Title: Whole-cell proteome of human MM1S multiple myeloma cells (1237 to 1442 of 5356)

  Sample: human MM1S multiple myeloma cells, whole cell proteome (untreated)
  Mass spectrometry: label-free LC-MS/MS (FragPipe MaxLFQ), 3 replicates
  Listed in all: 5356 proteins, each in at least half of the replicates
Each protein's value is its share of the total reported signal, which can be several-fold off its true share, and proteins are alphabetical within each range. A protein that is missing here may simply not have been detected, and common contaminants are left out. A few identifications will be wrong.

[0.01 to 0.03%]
{"symbol": "ABCF2", "protein name": "ATP-binding cassette sub-family F member 2"}
{"symbol": "ABI1", "protein name": "Abl interactor 1"}
{"symbol": "ACBD3", "protein name": "Golgi resident protein GCP60"}
{"symbol": "ACO1", "protein name": "Cytoplasmic aconitate hydratase"}
{"symbol": "AFG3L2", "protein name": "Mitochondrial inner membrane m-AAA protease component AFG3L2"}
{"symbol": "AGPAT5", "protein name": "1-acyl-sn-glycerol-3-phosphate acyltransferase epsilon"}
{"symbol": "AKR7A2", "protein name": "Aflatoxin B1 aldehyde reductase member 2"}
{"symbol": "ALDH16A1", "protein name": "Aldehyde dehydrogenase family 16 member A1"}
{"symbol": "ALDH1B1", "protein name": "Aldehyde dehydrogenase X, mitochondrial"}
{"symbol": "ALG2", "protein name": "Alpha-1,3/1,6-mannosyltransferase ALG2"}
{"symbol": "APOL2", "protein name": "Apolipoprotein L2"}
{"symbol": "ASF1A", "protein name": "Histone chaperone ASF1A"}
{"symbol": "ATP5ME", "protein name": "ATP synthase F(0) complex subunit e, mitochondrial"}
{"symbol": "ATP6V1H", "protein name": "V-type proton ATPase subunit H"}
{"symbol": "ATXN10", "protein name": "Ataxin-10"}
{"symbol": "BCLAF1", "protein name": "Bcl-2-associated transcription factor 1"}
{"symbol": "BDH1", "protein name": "D-beta-hydroxybutyrate dehydrogenase, mitochondrial"}
{"symbol": "BIN2", "protein name": "Bridging integrator 2"}
{"symbol": "BLVRA", "protein name": "Biliverdin reductase A"}
{"symbol": "BUD31", "protein name": "Protein BUD31 homolog"}
{"symbol": "CAPN2", "protein name": "Calpain-2 catalytic subunit"}
{"symbol": "CCAR2", "protein name": "Cell cycle and apoptosis regulator protein 2"}
{"symbol": "CCDC124", "protein name": "Coiled-coil domain-containing protein 124"}
{"symbol": "CDK6", "protein name": "Cyclin-dependent kinase 6"}
{"symbol": "CHD4", "protein name": "Chromodomain-helicase-DNA-binding protein 4"}
{"symbol": "CISD1", "protein name": "CDGSH iron-sulfur domain-containing protein 1"}
{"symbol": "CISD2", "protein name": "CDGSH iron-sulfur domain-containing protein 2"}
{"symbol": "COMTD1", "protein name": "Catechol O-methyltransferase domain-containing protein 1"}
{"symbol": "COPS4", "protein name": "COP9 signalosome complex subunit 4"}
{"symbol": "COX6C", "protein name": "Cytochrome c oxidase subunit 6C"}
{"symbol": "CPNE3", "protein name": "Copine-3"}
{"symbol": "CSNK2B", "protein name": "Casein kinase II subunit beta"}
{"symbol": "CSRP1", "protein name": "Cysteine and glycine-rich protein 1"}
{"symbol": "CTBP1", "protein name": "C-terminal-binding protein 1"}
{"symbol": "CUL4A", "protein name": "Cullin-4A"}
{"symbol": "CYB5A", "protein name": "Cytochrome b5"}
{"symbol": "CYB5R1", "protein name": "NADH-cytochrome b5 reductase 1"}
{"symbol": "CZIB", "protein name": "CXXC motif containing zinc binding protein"}
{"symbol": "DARS2", "protein name": "Aspartate--tRNA ligase, mitochondrial"}
{"symbol": "DDX19B", "protein name": "ATP-dependent RNA helicase DDX19B"}
{"symbol": "DERL1", "protein name": "Derlin-1"}
{"symbol": "DHCR7", "protein name": "7-dehydrocholesterol reductase"}
{"symbol": "DHRS7", "protein name": "Dehydrogenase/reductase SDR family member 7"}
{"symbol": "DIAPH1", "protein name": "Protein diaphanous homolog 1"}
{"symbol": "DNAJA3", "protein name": "DnaJ homolog subfamily A member 3, mitochondrial"}
{"symbol": "DNAJC10", "protein name": "DnaJ homolog subfamily C member 10"}
{"symbol": "DNAJC3", "protein name": "DnaJ homolog subfamily C member 3"}
{"symbol": "DNAJC7", "protein name": "DnaJ homolog subfamily C member 7"}
{"symbol": "DNAJC8", "protein name": "DnaJ homolog subfamily C member 8"}
{"symbol": "DNASE2", "protein name": "Deoxyribonuclease-2-alpha"}
{"symbol": "EIF3K", "protein name": "Eukaryotic translation initiation factor 3 subunit K"}
{"symbol": "EIF4EBP1", "protein name": "Eukaryotic translation initiation factor 4E-binding protein 1"}
{"symbol": "EIF5", "protein name": "Eukaryotic translation initiation factor 5"}
{"symbol": "EXOG", "protein name": "Nuclease EXOG, mitochondrial"}
{"symbol": "FAH", "protein name": "Fumarylacetoacetase"}
{"symbol": "FAR1", "protein name": "Fatty acyl-CoA reductase 1"}
{"symbol": "FTSJ3", "protein name": "pre-rRNA 2'-O-ribose RNA methyltransferase FTSJ3"}
{"symbol": "GALNT2", "protein name": "Polypeptide N-acetylgalactosaminyltransferase 2"}
{"symbol": "GAMT", "protein name": "Guanidinoacetate N-methyltransferase"}
{"symbol": "GAS6", "protein name": "Growth arrest-specific protein 6"}
{"symbol": "GBP1", "protein name": "Guanylate-binding protein 1"}
{"symbol": "GCDH", "protein name": "Glutaryl-CoA dehydrogenase, mitochondrial"}
{"symbol": "GDI1", "protein name": "Rab GDP dissociation inhibitor alpha"}
{"symbol": "GGCT", "protein name": "Gamma-glutamylcyclotransferase"}
{"symbol": "GH1", "protein name": "Somatotropin"}
{"symbol": "GMEB2", "protein name": "Glucocorticoid modulatory element-binding protein 2"}
{"symbol": "GNL3", "protein name": "Guanine nucleotide-binding protein-like 3"}
{"symbol": "GRHPR", "protein name": "Glyoxylate reductase/hydroxypyruvate reductase"}
{"symbol": "GTF2I", "protein name": "General transcription factor II-I"}
{"symbol": "GYS1", "protein name": "Glycogen [starch] synthase, muscle"}
{"symbol": "HAGH", "protein name": "Hydroxyacylglutathione hydrolase, mitochondrial"}
{"symbol": "HEXA", "protein name": "Beta-hexosaminidase subunit alpha"}
{"symbol": "IMPDH1", "protein name": "Inosine-5'-monophosphate dehydrogenase 1"}
{"symbol": "INPP4A", "protein name": "Inositol polyphosphate-4-phosphatase type I A"}
{"symbol": "IQGAP2", "protein name": "Ras GTPase-activating-like protein IQGAP2"}
{"symbol": "ISOC1", "protein name": "Isochorismatase domain-containing protein 1"}
{"symbol": "ITGA4", "protein name": "Integrin alpha-4"}
{"symbol": "ITPA", "protein name": "Inosine triphosphate pyrophosphatase"}
{"symbol": "ITPR3", "protein name": "Inositol 1,4,5-trisphosphate-gated calcium channel ITPR3"}
{"symbol": "LARP1", "protein name": "La-related protein 1"}
{"symbol": "LETM1", "protein name": "Mitochondrial proton/calcium exchanger protein"}
{"symbol": "LRRFIP1", "protein name": "Leucine-rich repeat flightless-interacting protein 1"}
{"symbol": "LSM14A", "protein name": "Protein LSM14 homolog A"}
{"symbol": "LSM2", "protein name": "U6 snRNA-associated Sm-like protein LSm2"}
{"symbol": "LYAR", "protein name": "Cell growth-regulating nucleolar protein"}
{"symbol": "LYPLA2", "protein name": "Acyl-protein thioesterase 2"}
{"symbol": "LZTFL1", "protein name": "Leucine zipper transcription factor-like protein 1"}
{"symbol": "MAP2K1", "protein name": "Dual specificity mitogen-activated protein kinase kinase 1"}
{"symbol": "MAP2K2", "protein name": "Dual specificity mitogen-activated protein kinase kinase 2"}
{"symbol": "MAPK1", "protein name": "Mitogen-activated protein kinase 1"}
{"symbol": "MCCC1", "protein name": "Methylcrotonoyl-CoA carboxylase subunit alpha, mitochondrial"}
{"symbol": "MPI", "protein name": "Mannose-6-phosphate isomerase"}
{"symbol": "MRPL10", "protein name": "Large ribosomal subunit protein uL10m"}
{"symbol": "MRPL15", "protein name": "Large ribosomal subunit protein uL15m"}
{"symbol": "MRPL23", "protein name": "Large ribosomal subunit protein uL23m"}
{"symbol": "MRPL39", "protein name": "Large ribosomal subunit protein mL39"}
{"symbol": "MRPL49", "protein name": "Large ribosomal subunit protein mL49"}
{"symbol": "MRPL50", "protein name": "Large ribosomal subunit protein mL50"}
{"symbol": "MRPL57", "protein name": "Large ribosomal subunit protein mL63"}
{"symbol": "MSH2", "protein name": "DNA mismatch repair protein Msh2"}
{"symbol": "MSH6", "protein name": "DNA mismatch repair protein Msh6"}
{"symbol": "MSI2", "protein name": "RNA-binding protein Musashi homolog 2"}
{"symbol": "MSMO1", "protein name": "Methylsterol monooxygenase 1"}
{"symbol": "MT-CO1", "protein name": "Cytochrome c oxidase subunit 1"}
{"symbol": "MTDH", "protein name": "Protein LYRIC"}
{"symbol": "MTHFD2", "protein name": "Bifunctional methylenetetrahydrofolate dehydrogenase/cyclohydrolase, mitochondrial"}
{"symbol": "MYH10", "protein name": "Myosin-10"}
{"symbol": "NDUFA6", "protein name": "NADH dehydrogenase [ubiquinone] 1 alpha subcomplex subunit 6"}
{"symbol": "NDUFA9", "protein name": "NADH dehydrogenase [ubiquinone] 1 alpha subcomplex subunit 9, mitochondrial"}
{"symbol": "NDUFAF2", "protein name": "NADH dehydrogenase [ubiquinone] 1 alpha subcomplex assembly factor 2"}
{"symbol": "NIT2", "protein name": "Omega-amidase NIT2"}
{"symbol": "NOC3L", "protein name": "Nucleolar complex protein 3 homolog"}
{"symbol": "NOP2", "protein name": "28S rRNA (cytosine(4447)-C(5))-methyltransferase"}
{"symbol": "NRDC", "protein name": "Nardilysin"}
{"symbol": "NUCB2", "protein name": "Nucleobindin-2"}
{"symbol": "NUP155", "protein name": "Nuclear pore complex protein Nup155"}
{"symbol": "OCIAD1", "protein name": "OCIA domain-containing protein 1"}
{"symbol": "OPA1", "protein name": "Dynamin-like GTPase OPA1, mitochondrial"}
{"symbol": "PAFAH1B3", "protein name": "Platelet-activating factor acetylhydrolase IB subunit alpha1"}
{"symbol": "PDCD10", "protein name": "Programmed cell death protein 10"}
{"symbol": "PGM2", "protein name": "Phosphopentomutase"}
{"symbol": "PICALM", "protein name": "Phosphatidylinositol-binding clathrin assembly protein"}
{"symbol": "PIGK", "protein name": "GPI-anchor transamidase"}
{"symbol": "PIGU", "protein name": "GPI-anchor transamidase component PIGU"}
{"symbol": "PINX1", "protein name": "PIN2/TERF1-interacting telomerase inhibitor 1"}
{"symbol": "PITPNB", "protein name": "Phosphatidylinositol transfer protein beta isoform"}
{"symbol": "PITRM1", "protein name": "Presequence protease, mitochondrial"}
{"symbol": "PKP2", "protein name": "Plakophilin-2"}
{"symbol": "PLA2G4A", "protein name": "Cytosolic phospholipase A2"}
{"symbol": "PLPBP", "protein name": "Pyridoxal phosphate homeostasis protein"}
{"symbol": "PMPCA", "protein name": "Mitochondrial-processing peptidase subunit alpha"}
{"symbol": "PNO1", "protein name": "RNA-binding protein PNO1"}
{"symbol": "PPAT", "protein name": "Amidophosphoribosyltransferase"}
{"symbol": "PPCS", "protein name": "Phosphopantothenate--cysteine ligase"}
{"symbol": "PPP1R8", "protein name": "Nuclear inhibitor of protein phosphatase 1"}
{"symbol": "PRPF3", "protein name": "U4/U6 small nuclear ribonucleoprotein Prp3"}
{"symbol": "PRPF40A", "protein name": "Pre-mRNA-processing factor 40 homolog A"}
{"symbol": "PRPSAP2", "protein name": "Phosphoribosyl pyrophosphate synthase-associated protein 2"}
{"symbol": "PSMB5", "protein name": "Proteasome subunit beta type-5"}
{"symbol": "PSMB9", "protein name": "Proteasome subunit beta type-9"}
{"symbol": "PSPH", "protein name": "Phosphoserine phosphatase"}
{"symbol": "PTRH2", "protein name": "Peptidyl-tRNA hydrolase 2, mitochondrial"}
{"symbol": "RAB5A", "protein name": "Ras-related protein Rab-5A"}
{"symbol": "RAC1", "protein name": "Ras-related C3 botulinum toxin substrate 1"}
{"symbol": "RANGAP1", "protein name": "Ran GTPase-activating protein 1"}
{"symbol": "RAP2B", "protein name": "Ras-related protein Rap-2b"}
{"symbol": "RASSF5", "protein name": "Ras association domain-containing protein 5"}
{"symbol": "RBM15", "protein name": "RNA-binding protein 15"}
{"symbol": "RFC4", "protein name": "Replication factor C subunit 4"}
{"symbol": "RNPS1", "protein name": "RNA-binding protein with serine-rich domain 1"}
{"symbol": "RPA2", "protein name": "Replication protein A 32 kDa subunit"}
{"symbol": "RRAGC", "protein name": "Ras-related GTP-binding protein C"}
{"symbol": "RSU1", "protein name": "Ras suppressor protein 1"}
{"symbol": "RTN3", "protein name": "Reticulon-3"}
{"symbol": "RWDD1", "protein name": "RWD domain-containing protein 1"}
{"symbol": "SAFB", "protein name": "Scaffold attachment factor B1"}
{"symbol": "SAR1B", "protein name": "Small COPII coat GTPase SAR1B"}
{"symbol": "SCAMP1", "protein name": "Secretory carrier-associated membrane protein 1"}
{"symbol": "SDF2L1", "protein name": "Stromal cell-derived factor 2-like protein 1"}
{"symbol": "SDHC", "protein name": "Succinate dehydrogenase cytochrome b560 subunit, mitochondrial"}
{"symbol": "SEL1L", "protein name": "Protein sel-1 homolog 1"}
{"symbol": "SELENOF", "protein name": "Selenoprotein F"}
{"symbol": "SFXN2", "protein name": "Sideroflexin-2"}
{"symbol": "SKIC8", "protein name": "Superkiller complex protein 8"}
{"symbol": "SLC25A1", "protein name": "Tricarboxylate transport protein, mitochondrial"}
{"symbol": "SLC25A10", "protein name": "Mitochondrial dicarboxylate carrier"}
{"symbol": "SLC25A20", "protein name": "Mitochondrial carnitine/acylcarnitine carrier protein"}
{"symbol": "SLC25A42", "protein name": "Mitochondrial coenzyme A transporter SLC25A42"}
{"symbol": "SMARCA5", "protein name": "SWI/SNF-related matrix-associated actin-dependent regulator of chromatin subfamily A member 5"}
{"symbol": "SMC4", "protein name": "Structural maintenance of chromosomes protein 4"}
{"symbol": "SNRPA", "protein name": "U1 small nuclear ribonucleoprotein A"}
{"symbol": "SNX12", "protein name": "Sorting nexin-12"}
{"symbol": "SOD2", "protein name": "Superoxide dismutase [Mn], mitochondrial"}
{"symbol": "SRP72", "protein name": "Signal recognition particle subunit SRP72"}
{"symbol": "SRRM1", "protein name": "Serine/arginine repetitive matrix protein 1"}
{"symbol": "STAG2", "protein name": "Cohesin subunit SA-2"}
{"symbol": "STXBP2", "protein name": "Syntaxin-binding protein 2"}
{"symbol": "TBL1XR1", "protein name": "F-box-like/WD repeat-containing protein TBL1XR1"}
{"symbol": "TCOF1", "protein name": "Treacle protein"}
{"symbol": "TES", "protein name": "Testin"}
{"symbol": "TFAM", "protein name": "Transcription factor A, mitochondrial"}
{"symbol": "TFG", "protein name": "Protein TFG"}
{"symbol": "TIMM8B", "protein name": "Mitochondrial import inner membrane translocase subunit Tim8 B"}
{"symbol": "TMCO1", "protein name": "Calcium load-activated calcium channel"}
{"symbol": "TMED9", "protein name": "Transmembrane emp24 domain-containing protein 9"}
{"symbol": "TMEM63A", "protein name": "Mechanosensitive cation channel TMEM63A"}
{"symbol": "TPP1", "protein name": "Tripeptidyl-peptidase 1"}
{"symbol": "TRAM1", "protein name": "Translocating chain-associated membrane protein 1"}
{"symbol": "TSTD1", "protein name": "Thiosulfate:glutathione sulfurtransferase"}
{"symbol": "TXNDC12", "protein name": "Thioredoxin domain-containing protein 12"}
{"symbol": "UBA3", "protein name": "NEDD8-activating enzyme E1 catalytic subunit"}
{"symbol": "UBA6", "protein name": "Ubiquitin-like modifier-activating enzyme 6"}
{"symbol": "UBE2J1", "protein name": "Ubiquitin-conjugating enzyme E2 J1"}
{"symbol": "UBE2M", "protein name": "NEDD8-conjugating enzyme Ubc12"}
{"symbol": "UBLCP1", "protein name": "Ubiquitin-like domain-containing CTD phosphatase 1"}
{"symbol": "UBXN1", "protein name": "UBX domain-containing protein 1"}
{"symbol": "UBXN4", "protein name": "UBX domain-containing protein 4"}
{"symbol": "UCHL5", "protein name": "Ubiquitin carboxyl-terminal hydrolase isozyme L5"}
{"symbol": "UQCRQ", "protein name": "Cytochrome b-c1 complex subunit 8"}
{"symbol": "VMA21", "protein name": "Vacuolar ATPase assembly integral membrane protein VMA21"}
{"symbol": "VPS26A", "protein name": "Vacuolar protein sorting-associated protein 26A"}
{"symbol": "WASHC4", "protein name": "WASH complex subunit 4"}
{"symbol": "WDR12", "protein name": "Ribosome biogenesis protein WDR12"}
{"symbol": "WIPF1", "protein name": "WAS/WASL-interacting protein family member 1"}
{"symbol": "ZC3H15", "protein name": "Zinc finger CCCH domain-containing protein 15"}
{"symbol": "ZC3HAV1", "protein name": "Zinc finger CCCH-type antiviral protein 1"}